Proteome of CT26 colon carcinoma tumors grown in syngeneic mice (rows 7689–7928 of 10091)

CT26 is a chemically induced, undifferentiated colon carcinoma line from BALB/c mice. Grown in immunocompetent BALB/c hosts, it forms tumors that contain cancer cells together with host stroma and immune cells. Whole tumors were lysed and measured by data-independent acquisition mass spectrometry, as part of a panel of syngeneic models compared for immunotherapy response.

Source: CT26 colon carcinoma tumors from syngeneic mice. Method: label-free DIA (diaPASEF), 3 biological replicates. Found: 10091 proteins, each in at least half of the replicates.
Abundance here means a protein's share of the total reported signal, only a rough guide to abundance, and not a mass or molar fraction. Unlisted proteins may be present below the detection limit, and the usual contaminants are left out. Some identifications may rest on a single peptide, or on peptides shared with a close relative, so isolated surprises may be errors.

Kansl3 (KAT8 regulatory NSL complex subunit 3): 3.6 ppm; Bloc1s6 (Biogenesis of lysosome-related organelles complex 1 subunit 6): 3.6 ppm; Eif4e3 (Eukaryotic translation initiation factor 4E type 3): 3.6 ppm; Dnajc30 (DnaJ homolog subfamily C member 30, mitochondrial): 3.6 ppm; Dock3 (Dedicator of cytokinesis protein 3): 3.6 ppm; Vav2 (Guanine nucleotide exchange factor VAV2): 3.6 ppm; B3galnt2 (UDP-GalNAc:beta-1,3-N-acetylgalactosaminyltransferase 2): 3.6 ppm; Q9D2X8 (Uncharacterized protein C8orf76 homolog): 3.6 ppm; Ptp4a1 (Protein tyrosine phosphatase type IVA 1): 3.6 ppm; Coa8 (Cytochrome c oxidase assembly factor 8): 3.6 ppm; Tnfrsf10b (Tumor necrosis factor receptor superfamily member 10B): 3.6 ppm; Saa1 (Serum amyloid A-1 protein): 3.6 ppm; Mfsd11 (UNC93-like protein MFSD11): 3.6 ppm; Mbip (MAP3K12-binding inhibitory protein 1): 3.6 ppm; Pxmp4 (Peroxisomal membrane protein 4): 3.6 ppm; Cep43 (Centrosomal protein 43): 3.6 ppm; Btbd1 (BTB/POZ domain-containing protein 1): 3.6 ppm; Camkk2 (Calcium/calmodulin-dependent protein kinase kinase 2): 3.6 ppm; Rreb1 (Ras-responsive element-binding protein 1): 3.6 ppm; Fnip1 (Folliculin-interacting protein 1): 3.6 ppm.
Fanca (Fanconi anemia group A protein homolog): 3.6 ppm; Khnyn (Protein KHNYN): 3.6 ppm; Dtnb (Dystrobrevin beta): 3.6 ppm; Ptpn7 (Tyrosine-protein phosphatase non-receptor type 7): 3.6 ppm; Txndc16 (Thioredoxin domain-containing protein 16): 3.6 ppm; Atp1a3 (Sodium/potassium-transporting ATPase subunit alpha-3): 3.6 ppm; Dusp11 (RNA/RNP complex-1-interacting phosphatase): 3.6 ppm; Cdip1 (Cell death-inducing p53-target protein 1): 3.6 ppm; Nos2 (Nitric oxide synthase, inducible): 3.6 ppm; Tm2d2 (TM2 domain-containing protein 2): 3.6 ppm; Cfap410 (Cilia- and flagella-associated protein 410): 3.6 ppm; Vmac (Vimentin-type intermediate filament-associated coiled-coil protein): 3.6 ppm; Mtnd4l (NADH-ubiquinone oxidoreductase chain 4L): 3.6 ppm; Plekho1 (Pleckstrin homology domain-containing family O member 1): 3.6 ppm; Usp18 (Ubl carboxyl-terminal hydrolase 18): 3.6 ppm; Rhbdd3 (Rhomboid domain-containing protein 3): 3.6 ppm; Epc2 (Enhancer of polycomb homolog 2): 3.6 ppm; Gatc (Glutamyl-tRNA(Gln) amidotransferase subunit C, mitochondrial): 3.5 ppm; Trim2 (Tripartite motif-containing protein 2): 3.5 ppm; Dpp4 (Dipeptidyl peptidase 4): 3.5 ppm.
Zdhhc16 (Palmitoyltransferase ZDHHC16): 3.5 ppm; Mettl2 (tRNA N(3)-cytidine methyltransferase METTL2): 3.5 ppm; Kif16b (Kinesin-like protein KIF16B): 3.5 ppm; Cfp (Properdin): 3.5 ppm; Cebpg (CCAAT/enhancer-binding protein gamma): 3.5 ppm; Sgk3 (Serine/threonine-protein kinase Sgk3): 3.5 ppm; Lsm1 (U6 snRNA-associated Sm-like protein LSm1): 3.5 ppm; Sorbs2 (Sorbin and SH3 domain-containing protein 2): 3.5 ppm; Hexim1 (Protein HEXIM1): 3.5 ppm; Cenpn (Centromere protein N): 3.5 ppm; Cldn5 (Claudin-5): 3.5 ppm; Gemin7 (Gem-associated protein 7): 3.5 ppm; Enkd1 (Enkurin domain-containing protein 1): 3.5 ppm; Retnlg (Resistin-like gamma): 3.5 ppm; Cxxc4 (CXXC-type zinc finger protein 4): 3.5 ppm; Sirt3 (NAD-dependent protein deacetylase sirtuin-3): 3.5 ppm; Dcp1b (mRNA-decapping enzyme 1B): 3.5 ppm; Zfhx3 (Zinc finger homeobox protein 3): 3.5 ppm; Gtf3a (Transcription factor IIIA): 3.5 ppm; Abcc10 (ATP-binding cassette sub-family C member 10): 3.5 ppm.
Cgn (Cingulin): 3.5 ppm, seen in 2 of 3; Firrm (FIGNL1-interacting regulator of recombination and mitosis): 3.5 ppm; Triap1 (TP53-regulated inhibitor of apoptosis 1): 3.5 ppm; Ckap2l (Cytoskeleton-associated protein 2-like): 3.5 ppm; B4galt3 (Beta-1,4-galactosyltransferase 3): 3.5 ppm; Trarg1 (Trafficking regulator of GLUT4 1): 3.5 ppm, seen in 2 of 3; Klhl25 (Kelch-like protein 25): 3.5 ppm; Mnd1 (Meiotic nuclear division protein 1 homolog): 3.5 ppm; Adipor1 (Adiponectin receptor protein 1): 3.5 ppm; Wdfy4 (WD repeat- and FYVE domain-containing protein 4): 3.5 ppm; Ift56 (Intraflagellar transport protein 56): 3.5 ppm; Cenpi (Centromere protein I): 3.5 ppm; Akap7 (A-kinase anchor protein 7 isoform alpha): 3.5 ppm; Marchf6 (E3 ubiquitin-protein ligase MARCHF6): 3.5 ppm; Bmpr1a (Bone morphogenetic protein receptor type-1A): 3.5 ppm; Otud1 (OTU domain-containing protein 1): 3.5 ppm; Retreg1 (Reticulophagy regulator 1): 3.5 ppm; Jade3 (Protein Jade-3): 3.5 ppm; Cxcl10 (C-X-C motif chemokine 10): 3.5 ppm; P01662 (Ig kappa chain V-III region ABPC 22/PC 9245): 3.5 ppm.
Crebrf (CREB3 regulatory factor): 3.5 ppm; Tmem120b (Transmembrane protein 120B): 3.5 ppm; Mtss1 (Protein MTSS 1): 3.5 ppm; Psrc1 (Proline/serine-rich coiled-coil protein 1): 3.5 ppm; Znf319 (Zinc finger protein 319): 3.5 ppm; Zgpat (Zinc finger CCCH-type with G patch domain-containing protein): 3.4 ppm; Ireb2 (Iron-responsive element-binding protein 2): 3.4 ppm; Ear2 (Eosinophil cationic protein 2): 3.4 ppm, seen in 2 of 3; Ing4 (Inhibitor of growth protein 4): 3.4 ppm; P04945 (Ig kappa chain V-VI region NQ2-6.1): 3.4 ppm; Clec16a (Protein CLEC16A): 3.4 ppm; Serpinb2 (Plasminogen activator inhibitor 2, macrophage): 3.4 ppm; Enpp1 (Ectonucleotide pyrophosphatase/phosphodiesterase family member 1): 3.4 ppm; Bbs9 (Protein PTHB1): 3.4 ppm; Creb5 (Cyclic AMP-responsive element-binding protein 5): 3.4 ppm; Dus4l (tRNA-dihydrouridine(20a/20b) synthase [NAD(P)+]-like): 3.4 ppm; Tbc1d2b (TBC1 domain family member 2B): 3.4 ppm; Mob3a (MOB kinase activator 3A): 3.4 ppm; Thap4 (Peroxynitrite isomerase THAP4): 3.4 ppm; Fbxl4 (F-box/LRR-repeat protein 4): 3.4 ppm.
Ttyh3 (Protein tweety homolog 3): 3.4 ppm; Pyroxd1 (Pyridine nucleotide-disulfide oxidoreductase domain-containing protein 1): 3.4 ppm; Dynlt1 (Dynein light chain Tctex-type 1): 3.4 ppm; Mansc1 (MANSC domain-containing protein 1): 3.4 ppm, seen in 2 of 3; Dmac1 (Distal membrane-arm assembly complex protein 1): 3.4 ppm; Trir (Telomerase RNA component interacting RNase): 3.4 ppm; Mmadhc (Cobalamin trafficking protein CblD): 3.4 ppm; Bbs2 (BBSome complex member BBS2): 3.4 ppm; Ess2 (Splicing factor ESS-2 homolog): 3.4 ppm; Ctso (Cathepsin O): 3.4 ppm; Mapkap1 (Target of rapamycin complex 2 subunit MAPKAP1): 3.4 ppm; Znf516 (Zinc finger protein 516): 3.4 ppm; Ak4 (Adenylate kinase 4, mitochondrial): 3.4 ppm; Cenpx (Centromere protein X): 3.4 ppm; Gmnn (Geminin): 3.4 ppm; Cep44 (Centrosomal protein of 44 kDa): 3.4 ppm; Tmem175 (Endosomal/lysosomal proton channel TMEM175): 3.4 ppm; Cox17 (Cytochrome c oxidase copper chaperone): 3.4 ppm; Knop1 (Lysine-rich nucleolar protein 1): 3.4 ppm; Cyfip2 (Cytoplasmic FMR1-interacting protein 2): 3.4 ppm.
Hspb1 (Heat shock protein beta-1): 3.4 ppm; Sdhaf2 (Succinate dehydrogenase assembly factor 2, mitochondrial): 3.4 ppm; Tmem231 (Transmembrane protein 231): 3.4 ppm; Lrrtm2 (Leucine-rich repeat transmembrane neuronal protein 2): 3.4 ppm; Nopchap1 (NOP protein chaperone 1): 3.4 ppm; Smtn (Smoothelin): 3.4 ppm; Lck (Proto-oncogene tyrosine-protein kinase LCK): 3.4 ppm; Pacs2 (Phosphofurin acidic cluster sorting protein 2): 3.4 ppm; Mknk1 (MAP kinase-interacting serine/threonine-protein kinase 1): 3.4 ppm; Slc38a9 (Neutral amino acid transporter 9): 3.4 ppm; Pomt1 (Protein O-mannosyl-transferase 1): 3.4 ppm; Znf24 (Zinc finger protein 24): 3.3 ppm; Insig2 (Insulin-induced gene 2 protein): 3.3 ppm; Tpgs1 (Tubulin polyglutamylase complex subunit 1): 3.3 ppm; Cyp27a1 (Sterol 26-hydroxylase, mitochondrial): 3.3 ppm; Pomt2 (Protein O-mannosyl-transferase 2): 3.3 ppm; Tspan33 (Tetraspanin-33): 3.3 ppm; Usp11 (Ubiquitin carboxyl-terminal hydrolase 11): 3.3 ppm; Slc35d1 (Nucleotide sugar transporter SLC35D1): 3.3 ppm; Lmo4 (LIM domain transcription factor LMO4): 3.3 ppm.
Q80WR5 (UPF0688 protein C1orf174 homolog): 3.3 ppm; Sinhcaf (SIN3-HDAC complex-associated factor): 3.3 ppm; Sppl3 (Signal peptide peptidase-like 3): 3.3 ppm; Foxp4 (Forkhead box protein P4): 3.3 ppm; Znrf2 (E3 ubiquitin-protein ligase ZNRF2): 3.3 ppm; Raet1b (Retinoic acid early-inducible protein 1-beta): 3.3 ppm; Pnpla2 (Patatin-like phospholipase domain-containing protein 2): 3.3 ppm; Rab40c (Ras-related protein Rab-40C): 3.3 ppm; Bltp1 (Bridge-like lipid transfer protein family member 1): 3.3 ppm; Pcnx3 (Pecanex-like protein 3): 3.3 ppm; Kif7 (Kinesin-like protein KIF7): 3.3 ppm; Aptx (Aprataxin): 3.3 ppm; Mrm2 (rRNA methyltransferase 2, mitochondrial): 3.3 ppm; Mpv17l2 (Mpv17-like protein 2): 3.3 ppm; Zbtb45 (Zinc finger and BTB domain-containing protein 45): 3.3 ppm; Mindy2 (Ubiquitin carboxyl-terminal hydrolase MINDY-2): 3.3 ppm; Fam20c (Extracellular serine/threonine protein kinase FAM20C): 3.3 ppm; Itgb3bp (Centromere protein R): 3.3 ppm; Pde3b (cGMP-inhibited 3',5'-cyclic phosphodiesterase 3B): 3.3 ppm; Kiaa1549 (UPF0606 protein KIAA1549): 3.3 ppm.
Slc31a2 (Protein SLC31A2): 3.3 ppm; Kctd15 (BTB/POZ domain-containing protein KCTD15): 3.3 ppm; Znf143 (Zinc finger protein 143): 3.3 ppm; Nat9 (Alpha/beta-tubulin-N-acetyltransferase 9): 3.3 ppm; Ppip5k1 (Inositol hexakisphosphate and diphosphoinositol-pentakisphosphate kinase 1): 3.3 ppm; Plekhg3 (Pleckstrin homology domain-containing family G member 3): 3.3 ppm; Grem1 (Gremlin-1): 3.3 ppm; Pigl (N-acetylglucosaminyl-phosphatidylinositol de-N-acetylase): 3.3 ppm; Arid5b (AT-rich interactive domain-containing protein 5B): 3.3 ppm; Pik3cb (Phosphatidylinositol 4,5-bisphosphate 3-kinase catalytic subunit beta isoform): 3.3 ppm; Scmh1 (Polycomb protein SCMH1): 3.3 ppm; Irs2 (Insulin receptor substrate 2): 3.3 ppm; Znf260 (Zinc finger protein 260): 3.3 ppm; Ice2 (Little elongation complex subunit 2): 3.3 ppm; Kif20b (Kinesin-like protein KIF20B): 3.3 ppm; Pdzd7 (PDZ domain-containing protein 7): 3.3 ppm, seen in 2 of 3; Lrp11 (Low-density lipoprotein receptor-related protein 11): 3.3 ppm; Adam12 (Disintegrin and metalloproteinase domain-containing protein 12): 3.3 ppm; Trappc14 (Trafficking protein particle complex subunit 14): 3.3 ppm; Slc26a11 (Sodium-independent sulfate anion transporter): 3.3 ppm.
Rpap2 (Putative RNA polymerase II subunit B1 CTD phosphatase Rpap2): 3.3 ppm; Cd5 (T-cell surface glycoprotein CD5): 3.3 ppm; Ahdc1 (Transcription factor Gibbin): 3.2 ppm; Fhl1 (Four and a half LIM domains protein 1): 3.2 ppm; Herc6 (E3 ISG15--protein ligase Herc6): 3.2 ppm; Parp16 (Protein mono-ADP-ribosyltransferase PARP16): 3.2 ppm; Rbm12b1 (RNA-binding protein 12B-A): 3.2 ppm; Ap3m2 (AP-3 complex subunit mu-2): 3.2 ppm; Ablim1 (Actin-binding LIM protein 1): 3.2 ppm; Crtc3 (CREB-regulated transcription coactivator 3): 3.2 ppm; Tgif1 (Homeobox protein TGIF1): 3.2 ppm; Irf8 (Interferon regulatory factor 8): 3.2 ppm; Rnf130 (E3 ubiquitin-protein ligase RNF130): 3.2 ppm; Limk2 (LIM domain kinase 2): 3.2 ppm; R3hcc1l (Coiled-coil domain-containing protein R3HCC1L): 3.2 ppm; Sos2 (Son of sevenless homolog 2): 3.2 ppm; Pus7l (Pseudouridylate synthase PUS7L): 3.2 ppm; Eva1b (Protein eva-1 homolog B): 3.2 ppm; Fam168a (Protein FAM168A): 3.2 ppm; Fmc1 (Protein FMC1 homolog): 3.2 ppm.
Ano1 (Anoctamin-1): 3.2 ppm; Syngr1 (Synaptogyrin-1): 3.2 ppm; Rbm43 (RNA-binding protein 43): 3.2 ppm; L3mbtl2 (Lethal(3)malignant brain tumor-like protein 2): 3.2 ppm; Ighv3-6 (Ig heavy chain V region 3-6): 3.2 ppm; Cluap1 (Clusterin-associated protein 1): 3.2 ppm; Ankrd13c (Ankyrin repeat domain-containing protein 13C): 3.2 ppm; Cep76 (Centrosomal protein of 76 kDa): 3.2 ppm; Cd200r1 (Cell surface glycoprotein CD200 receptor 1): 3.2 ppm; Lix1l (LIX1-like protein): 3.2 ppm; Ccnd3 (G1/S-specific cyclin-D3): 3.2 ppm; Fbn2 (Fibrillin-2): 3.2 ppm; Masp2 (Mannan-binding lectin serine protease 2): 3.2 ppm; Adarb1 (Double-stranded RNA-specific editase 1): 3.2 ppm; Pbx1 (Pre-B-cell leukemia transcription factor 1): 3.2 ppm; Ephx2 (Bifunctional epoxide hydrolase 2): 3.2 ppm; Ppp1r35 (Protein phosphatase 1 regulatory subunit 35): 3.2 ppm, seen in 2 of 3; Cradd (Death domain-containing protein CRADD): 3.2 ppm; Rfx3 (Transcription factor RFX3): 3.2 ppm; Tirap (Toll/interleukin-1 receptor domain-containing adapter protein): 3.2 ppm.
Thumpd2 (U6 snRNA (guanine-N(2))-methyltransferase THUMPD2): 3.2 ppm; Pgap3 (GPI-specific phospholipase A2-like PGAP3): 3.2 ppm; Angpt2 (Angiopoietin-2): 3.2 ppm; Prorp (Mitochondrial ribonuclease P catalytic subunit): 3.2 ppm; Prpf40b (Pre-mRNA-processing factor 40 homolog B): 3.1 ppm; Ncoa7 (Nuclear receptor coactivator 7): 3.1 ppm; Fchsd2 (F-BAR and double SH3 domains protein 2): 3.1 ppm; Ctla2a (Protein CTLA-2-alpha): 3.1 ppm; Gpihbp1 (Glycosylphosphatidylinositol-anchored high density lipoprotein-binding protein 1): 3.1 ppm; Polrmt (DNA-directed RNA polymerase, mitochondrial): 3.1 ppm; Ralgds (Ral guanine nucleotide dissociation stimulator): 3.1 ppm, seen in 2 of 3; Atg4d (Cysteine protease ATG4D): 3.1 ppm, seen in 2 of 3; Trappc6a (Trafficking protein particle complex subunit 6A): 3.1 ppm; Scai (Protein SCAI): 3.1 ppm; Hps1 (BLOC-3 complex member HPS1): 3.1 ppm; Egr1 (Early growth response protein 1): 3.1 ppm; Prl7d1 (Prolactin-7D1): 3.1 ppm; Macir (Macrophage immunometabolism regulator): 3.1 ppm; Qpct (Glutaminyl-peptide cyclotransferase): 3.1 ppm, seen in 2 of 3; Rad52 (DNA repair protein RAD52 homolog): 3.1 ppm, seen in 2 of 3.